**Proteins of the mouse liver cytoplasmic fraction (Atg7 flox/flox control) [1-330 of 6612]**

Livers from control mice carrying floxed Atg7 alleles but no Cre recombinase were split into nuclear and cytoplasmic extracts with a commercial kit. The cytoplasmic extract was digested and analysed by data-independent acquisition mass spectrometry. These animals have normal autophagy and serve as the baseline for hepatocyte-specific Atg7 knockouts.

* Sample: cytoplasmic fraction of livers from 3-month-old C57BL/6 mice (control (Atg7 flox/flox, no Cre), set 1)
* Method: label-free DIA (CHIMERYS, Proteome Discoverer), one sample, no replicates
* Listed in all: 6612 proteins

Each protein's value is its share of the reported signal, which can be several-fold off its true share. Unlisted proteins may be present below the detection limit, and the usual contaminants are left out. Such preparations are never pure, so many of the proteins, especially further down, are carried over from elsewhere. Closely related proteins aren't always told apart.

| rank | gene name | protein id | abundance (%) |
| --- | --- | --- | --- |
| 1 | Cps1 | Q8C196 | 7.8 |
| 2 | Hbb-b1 | P02088 | 2.1 |
| 3 | Hba | P01942 | 1.9 |
| 4 | Alb | P07724 | 1.6 |
| 5 | Aldh1l1 | Q8R0Y6 | 1.1 |
| 6 | Bhmt | O35490 | 1.1 |
| 7 | Ass1 | P16460 | 1.1 |
| 8 | Gstm1 | P10649 | 1.1 |
| 9 | Ca3 | P16015 | 0.99 |
| 10 | Rgn | Q64374 | 0.95 |
| 11 | Aldob | Q91Y97 | 0.92 |
| 12 | Atp5f1b | P56480 | 0.91 |
| 13 | Acaa2 | Q8BWT1 | 0.91 |
| 14 | Fabp1 | P12710 | 0.91 |
| 15 | Atp5f1a | Q03265 | 0.89 |
| 16 | Ahcy | P50247 | 0.87 |
| 17 | Aldh2 | P47738 | 0.86 |
| 18 | Glud1 | P26443 | 0.86 |
| 19 | Adh1 | P00329 | 0.84 |
| 20 | Cat | P24270 | 0.78 |
| 21 | Hmgcs2 | P54869 | 0.69 |
| 22 | Aldh1a1 | P24549 | 0.66 |
| 23 | Sardh | Q99LB7 | 0.58 |
| 24 | Hpd | P49429 | 0.58 |
| 25 | Arg1 | Q61176 | 0.58 |
| 26 | Actb | P60710 | 0.58 |
| 27 | Otc | P11725 | 0.56 |
| 28 | Rida | P52760 | 0.52 |
| 29 | Fbp1 | Q9QXD6 | 0.51 |
| 30 | Sord | Q64442 | 0.51 |
| 31 | Hspd1 | P63038 | 0.5 |
| 32 | Mat1a | Q91X83 | 0.5 |
| 33 | Hspa8 | P63017 | 0.5 |
| 34 | Prdx1 | P35700 | 0.49 |
| 35 | Got2 | P05202 | 0.46 |
| 36 | Gnmt | Q9QXF8 | 0.46 |
| 37 | Pc | Q05920 | 0.46 |
| 38 | Gapdh | P16858 | 0.46 |
| 39 | Sod1 | P08228 | 0.46 |
| 40 | Prdx6 | O08709 | 0.43 |
| 41 | Fasn | P19096 | 0.43 |
| 42 | Acox1 | Q9R0H0 | 0.42 |
| 43 | Asl | Q91YI0 | 0.42 |
| 44 | Fah | P35505 | 0.38 |
| 45 | Hspa5 | P20029 | 0.36 |
| 46 | Eno1 | P17182 | 0.36 |
| 47 | Dmgdh | Q9DBT9 | 0.35 |
| 48 | P4hb | P09103 | 0.35 |
| 49 | Selenbp1 | P17563 | 0.35 |
| 50 | Hsp90aa1 | P07901 | 0.35 |
| 51 | Mgst1 | Q91VS7 | 0.34 |
| 52 | Ces1d | Q8VCT4 | 0.33 |
| 53 | Mdh2 | P08249 | 0.33 |
| 54 | Etfa | Q99LC5 | 0.33 |
| 55 | Gpx1 | P11352 | 0.31 |
| 56 | Eef1a1 | P10126 | 0.31 |
| 57 | Mdh1 | P14152 | 0.31 |
| 58 | Acsl1 | P41216 | 0.3 |
| 59 | Cyb5a | P56395 | 0.3 |
| 60 | Etfb | Q9DCW4 | 0.3 |
| 61 | Hadha | Q8BMS1 | 0.3 |
| 62 | Aldh6a1 | Q9EQ20 | 0.3 |
| 63 | Hsp90ab1 | P11499 | 0.3 |
| 64 | Ldha | P06151 | 0.3 |
| 65 | Pygl | Q9ET01 | 0.29 |
| 66 | Uroc1 | Q8VC12 | 0.29 |
| 67 | Hgd | O09173 | 0.29 |
| 68 | Ddt | O35215 | 0.27 |
| 69 | Akr1c6 | P70694 | 0.27 |
| 70 | Hsp90b1 | P08113 | 0.27 |
| 71 | Tst | P52196 | 0.25 |
| 72 | Acaa1b | Q8VCH0 | 0.25 |
| 73 | Calr | P14211 | 0.25 |
| 74 | Rdh7 | O88451 | 0.25 |
| 75 | Tubb4b | P68372 | 0.25 |
| 76 | Acat1 | Q8QZT1 | 0.24 |
| 77 | Hspa9 | P38647 | 0.24 |
| 78 | Krt8 | P11679 | 0.23 |
| 79 | Inmt | P40936 | 0.23 |
| 80 | Idh1 | O88844 | 0.23 |
| 81 | Acsm1 | Q91VA0 | 0.22 |
| 82 | Cyp2d26 | Q8CIM7 | 0.22 |
| 83 | Ehhadh | Q9DBM2 | 0.22 |
| 84 | Tpi1 | P17751 | 0.22 |
| 85 | Ppia | P17742 | 0.22 |
| 86 | Aass | Q99K67 | 0.22 |
| 87 | Acadl | P51174 | 0.22 |
| 88 | Ephx2 | P34914 | 0.22 |
| 89 | Pdia3 | P27773 | 0.21 |
| 90 | Haao | Q78JT3 | 0.21 |
| 91 | Tf | Q921I1 | 0.21 |
| 92 | Mup2 | P11589 | 0.21 |
| 93 | Hsd11b1 | P50172 | 0.2 |
| 94 | Scp2 | P32020 | 0.2 |
| 95 | Mthfd1 | Q922D8 | 0.2 |
| 96 | Pgk1 | P09411 | 0.2 |
| 97 | Got1 | P05201 | 0.2 |
| 98 | Slc25a5 | P51881 | 0.2 |
| 99 | Krt18 | P05784 | 0.2 |
| 100 | Gstz1 | Q9WVL0 | 0.2 |
| 101 | Tkfc | Q8VC30 | 0.19 |
| 102 | Eef2 | P58252 | 0.19 |
| 103 | Aco2 | Q99KI0 | 0.18 |
| 104 | Aldh7a1 | Q9DBF1 | 0.18 |
| 105 | Ces3a | Q63880 | 0.18 |
| 106 | Ces1f | Q91WU0 | 0.18 |
| 107 | Glul | P15105 | 0.17 |
| 108 | Slc27a2 | O35488 | 0.17 |
| 109 | Vcp | Q01853 | 0.17 |
| 110 | Ugt1a9 | Q62452 | 0.17 |
| 111 | Oat | P29758 | 0.17 |
| 112 | Uox | P25688 | 0.17 |
| 113 | Cth | Q8VCN5 | 0.17 |
| 114 | Acadvl | P50544 | 0.17 |
| 115 | Pah | P16331 | 0.17 |
| 116 | Ftcd | Q91XD4 | 0.17 |
| 117 | Cltc | Q68FD5 | 0.17 |
| 118 | Sdha | Q8K2B3 | 0.16 |
| 119 | Hadhb | Q99JY0 | 0.16 |
| 120 | Ces1 | Q8VCC2 | 0.16 |
| 121 | Acads | Q07417 | 0.16 |
| 122 | Maob | Q8BW75 | 0.15 |
| 123 | Fmo5 | P97872 | 0.15 |
| 124 | Aldh8a1 | Q8BH00 | 0.15 |
| 125 | Uqcrc1 | Q9CZ13 | 0.15 |
| 126 | Pgm1 | Q9D0F9 | 0.15 |
| 127 | Hspe1 | Q64433 | 0.15 |
| 128 | Hsd17b4 | P51660 | 0.15 |
| 129 | Lap3 | Q9CPY7 | 0.15 |
| 130 | Gsta1 | P13745 | 0.15 |
| 131 | Suclg2 | Q9Z2I8 | 0.14 |
| 132 | Acsf2 | Q8VCW8 | 0.14 |
| 133 | Rps3 | P62908 | 0.14 |
| 134 | Hal | P35492 | 0.14 |
| 135 | Gstp1 | P19157 | 0.14 |
| 136 | Bdh1 | Q80XN0 | 0.14 |
| 137 | Qdpr | Q8BVI4 | 0.14 |
| 138 | Ugp2 | Q91ZJ5 | 0.14 |
| 139 | Echs1 | Q8BH95 | 0.14 |
| 140 | Mttp | O08601 | 0.14 |
| 141 | Ugt2b17 | P17717 | 0.13 |
| 142 | Cyp2e1 | Q05421 | 0.13 |
| 143 | Por | P37040 | 0.13 |
| 144 | Slc25a13 | Q9QXX4 | 0.13 |
| 145 | Aldh3a2 | P47740 | 0.13 |
| 146 | Pfn1 | P62962 | 0.13 |
| 147 | Gstt1 | Q64471 | 0.13 |
| 148 | Hibadh | Q99L13 | 0.13 |
| 149 | Esd | Q9R0P3 | 0.13 |
| 150 | Eci1 | P42125 | 0.13 |
| 151 | Aldh9a1 | Q9JLJ2 | 0.12 |
| 152 | Idh2 | P54071 | 0.12 |
| 153 | Aldh4a1 | Q8CHT0 | 0.12 |
| 154 | Tuba1a | P68369 | 0.12 |
| 155 | Sec14l2 | Q99J08 | 0.12 |
| 156 | Decr1 | Q9CQ62 | 0.12 |
| 157 | Myh9 | Q8VDD5 | 0.12 |
| 158 | Cyp2a12 | P56593 | 0.12 |
| 159 | Gcdh | Q60759 | 0.12 |
| 160 | Acly | Q91V92 | 0.12 |
| 161 | Sult1a1 | P52840 | 0.11 |
| 162 | Hacl1 | Q9QXE0 | 0.11 |
| 163 | Abat | P61922 | 0.11 |
| 164 | Adk | P55264 | 0.11 |
| 165 | Uqcrc2 | Q9DB77 | 0.11 |
| 166 | Actn4 | P57780 | 0.11 |
| 167 | Etfdh | Q921G7 | 0.11 |
| 168 | Ugt1a1 | Q63886 | 0.11 |
| 169 | Cyp2a5 | P20852 | 0.11 |
| 170 | Ndrg2 | Q9QYG0 | 0.11 |
| 171 | Ftl1 | P29391 | 0.11 |
| 172 | Pbld1 | Q9DCG6 | 0.11 |
| 173 | Akr1a1 | Q9JII6 | 0.11 |
| 174 | Pklr | P53657 | 0.11 |
| 175 | C3 | P01027 | 0.11 |
| 176 | Ak2 | Q9WTP6 | 0.11 |
| 177 | Bphl | Q8R164 | 0.11 |
| 178 | Acat2 | Q8CAY6 | 0.11 |
| 179 | Acadm | P45952 | 0.11 |
| 180 | Cyp2c50 | Q91X77 | 0.11 |
| 181 | Ywhae | P62259 | 0.11 |
| 182 | Dpys | Q9EQF5 | 0.11 |
| 183 | Agxt | O35423 | 0.1 |
| 184 | Ivd | Q9JHI5 | 0.1 |
| 185 | Anxa6 | P14824 | 0.1 |
| 186 | Kyat3 | Q71RI9 | 0.1 |
| 187 | Pdia4 | P08003 | 0.1 |
| 188 | Aco1 | P28271 | 0.1 |
| 189 | Cyp2d10 | P24456 | 0.1 |
| 190 | Slc25a3 | Q8VEM8 | 0.1 |
| 191 | Aldh1b1 | Q9CZS1 | 0.1 |
| 192 | Cyp2c40 | P56657 | 0.1 |
| 193 | Rpn1 | Q91YQ5 | 0.1 |
| 194 | Atp5f1c | Q91VR2 | 0.1 |
| 195 | Atp5pd | Q9DCX2 | 0.099 |
| 196 | Cyp2c29 | Q64458 | 0.098 |
| 197 | Mtco2 | P00405 | 0.098 |
| 198 | Rack1 | P68040 | 0.097 |
| 199 | Gpd1 | P13707 | 0.096 |
| 200 | Ppa1 | Q9D819 | 0.096 |
| 201 | Cox4i1 | P19783 | 0.096 |
| 202 | Acsl5 | Q8JZR0 | 0.095 |
| 203 | Glyat | Q91XE0 | 0.094 |
| 204 | Cox6b1 | P56391 | 0.094 |
| 205 | Hmgcs1 | Q8JZK9 | 0.094 |
| 206 | Aifm1 | Q9Z0X1 | 0.092 |
| 207 | Abhd14b | Q8VCR7 | 0.092 |
| 208 | Aadac | Q99PG0 | 0.092 |
| 209 | Atp5pb | Q9CQQ7 | 0.092 |
| 210 | Ephx1 | Q9D379 | 0.09 |
| 211 | Tkt | P40142 | 0.09 |
| 212 | Snd1 | Q78PY7 | 0.09 |
| 213 | Akr1d1 | Q8VCX1 | 0.09 |
| 214 | Eif4a1 | P60843 | 0.089 |
| 215 | Ak3 | Q9WTP7 | 0.088 |
| 216 | Pcca | Q91ZA3 | 0.088 |
| 217 | Slc27a5 | Q4LDG0 | 0.087 |
| 218 | Gpt | Q8QZR5 | 0.087 |
| 219 | Sdhb | Q9CQA3 | 0.086 |
| 220 | Rps27a | P62983 | 0.086 |
| 221 | Cyp1a2 | P00186 | 0.084 |
| 222 | Hadh | Q61425 | 0.084 |
| 223 | Fmo1 | P50285 | 0.084 |
| 224 | Pck1 | Q9Z2V4 | 0.083 |
| 225 | Iqgap2 | Q3UQ44 | 0.083 |
| 226 | Gpi | P06745 | 0.083 |
| 227 | Rrbp1 | Q99PL5 | 0.082 |
| 228 | Shmt2 | Q9CZN7 | 0.082 |
| 229 | Atp5po | Q9DB20 | 0.082 |
| 230 | Suclg1 | Q9WUM5 | 0.082 |
| 231 | Ugt2a3 | Q8BWQ1 | 0.081 |
| 232 | Grhpr | Q91Z53 | 0.081 |
| 233 | Rpl4 | Q9D8E6 | 0.079 |
| 234 | Gulo | P58710 | 0.078 |
| 235 | Pgam1 | Q9DBJ1 | 0.078 |
| 236 | Papss2 | O88428 | 0.076 |
| 237 | Phb1 | P67778 | 0.076 |
| 238 | Pccb | Q99MN9 | 0.076 |
| 239 | Mif | P34884 | 0.075 |
| 240 | Ces2a | Q8QZR3 | 0.075 |
| 241 | Mccc1 | Q99MR8 | 0.075 |
| 242 | Cyp3a11 | Q64459 | 0.075 |
| 243 | Pdia6 | Q922R8 | 0.075 |
| 244 | Canx | P35564 | 0.075 |
| 245 | Shmt1 | P50431 | 0.074 |
| 246 | Uba1 | Q02053 | 0.074 |
| 247 | Gm4952 | Q5FW57 | 0.074 |
| 248 | Atp1a1 | Q8VDN2 | 0.073 |
| 249 | Ces2e | Q8BK48 | 0.073 |
| 250 | Cyp2f2 | P33267 | 0.072 |
| 251 | Fmo3 | P97501 | 0.071 |
| 252 | Gdi2 | Q61598 | 0.071 |
| 253 | Hyou1 | Q9JKR6 | 0.071 |
| 254 | Nipsnap1 | O55125 | 0.071 |
| 255 | Me1 | P06801 | 0.071 |
| 256 | Ganab | Q8BHN3 | 0.07 |
| 257 | Phb2 | O35129 | 0.07 |
| 258 | Ogdh | Q60597 | 0.07 |
| 259 | Hmgcl | P38060 | 0.069 |
| 260 | Fh | P97807 | 0.069 |
| 261 | Atg2b | Q80XK6 | 0.068 |
| 262 | Hdlbp | Q8VDJ3 | 0.068 |
| 263 | Pipox | Q9D826 | 0.068 |
| 264 | Slc25a4 | P48962 | 0.068 |
| 265 | Apoa1 | Q00623 | 0.068 |
| 266 | Cyb5r3 | Q9DCN2 | 0.068 |
| 267 | Cyp27a1 | Q9DBG1 | 0.067 |
| 268 | Tmt1b | Q9DD20 | 0.067 |
| 269 | Sult1d1 | Q3UZZ6 | 0.067 |
| 270 | Rpn2 | Q9DBG6 | 0.067 |
| 271 | Rps2 | P25444 | 0.066 |
| 272 | Prdx5 | P99029 | 0.066 |
| 273 | Sod2 | P09671 | 0.066 |
| 274 | Rpsa | P14206 | 0.066 |
| 275 | Apoe | P08226 | 0.066 |
| 276 | Cpt2 | P52825 | 0.066 |
| 277 | Atp5mf | P56135 | 0.065 |
| 278 | Agxt2 | Q3UEG6 | 0.065 |
| 279 | Dbi | P31786 | 0.065 |
| 280 | Prdx2 | Q61171 | 0.064 |
| 281 | Amdhd1 | Q9DBA8 | 0.063 |
| 282 | Hoga1 | Q9DCU9 | 0.063 |
| 283 | Abcd3 | P55096 | 0.063 |
| 284 | Ppib | P24369 | 0.063 |
| 285 | Nnt | Q61941 | 0.062 |
| 286 | Sucla2 | Q9Z2I9 | 0.062 |
| 287 | Gclc | P97494 | 0.062 |
| 288 | Anxa5 | P48036 | 0.061 |
| 289 | Khk | P97328 | 0.061 |
| 290 | Gstk1 | Q9DCM2 | 0.061 |
| 291 | Pzp | Q61838 | 0.061 |
| 292 | Akr1c13 | Q8VC28 | 0.061 |
| 293 | Nme1 | P15532 | 0.061 |
| 294 | Suox | Q8R086 | 0.059 |
| 295 | Gstm2 | P15626 | 0.058 |
| 296 | Dbt | P53395 | 0.058 |
| 297 | Alad | P10518 | 0.058 |
| 298 | Rps8 | P62242 | 0.058 |
| 299 | Ywhaz | P63101 | 0.057 |
| 300 | Nme2 | Q01768 | 0.057 |
| 301 | Comt | O88587 | 0.057 |
| 302 | Glo1 | Q9CPU0 | 0.057 |
| 303 | Lonp1 | Q8CGK3 | 0.057 |
| 304 | Tufm | Q8BFR5 | 0.057 |
| 305 | Rplp0 | P14869 | 0.057 |
| 306 | Hsd17b10 | O08756 | 0.057 |
| 307 | Lcp1 | Q61233 | 0.057 |
| 308 | Eef1g | Q9D8N0 | 0.056 |
| 309 | Ndufs1 | Q91VD9 | 0.056 |
| 310 | Dld | O08749 | 0.056 |
| 311 | Copa | Q8CIE6 | 0.055 |
| 312 | Vdac1 | Q60932 | 0.055 |
| 313 | Txn | P10639 | 0.055 |
| 314 | Rpl12 | P35979 | 0.055 |
| 315 | Rpl7a | P12970 | 0.055 |
| 316 | Cbr1 | P48758 | 0.055 |
| 317 | Prdx3 | P20108 | 0.054 |
| 318 | Ugdh | O70475 | 0.054 |
| 319 | Pecr | Q99MZ7 | 0.054 |
| 320 | Cyc1 | Q9D0M3 | 0.053 |
| 321 | Trap1 | Q9CQN1 | 0.053 |
| 322 | Msra | Q9D6Y7 | 0.053 |
| 323 | Ndufa4 | Q62425 | 0.053 |
| 324 | Vwa8 | Q8CC88 | 0.053 |
| 325 | Gbe1 | Q9D6Y9 | 0.052 |
| 326 | Eef1d | P57776 | 0.052 |
| 327 | Akr7a2 | Q8CG76 | 0.052 |
| 328 | Ethe1 | Q9DCM0 | 0.052 |
| 329 | Stard10 | Q9JMD3 | 0.052 |
| 330 | Kynu | Q9CXF0 | 0.052 |

The most abundant proteins are hepatocyte metabolic enzymes, led by the urea cycle (Cps1, Ass1, Arg1, Otc, Asl) together with one-carbon and methionine metabolism enzymes (Bhmt, Ahcy, Mat1a, Gnmt). Many mitochondrial matrix proteins rank highly, so this detergent cytoplasmic extract is not free of mitochondria. Hemoglobin chains come from blood held in the liver.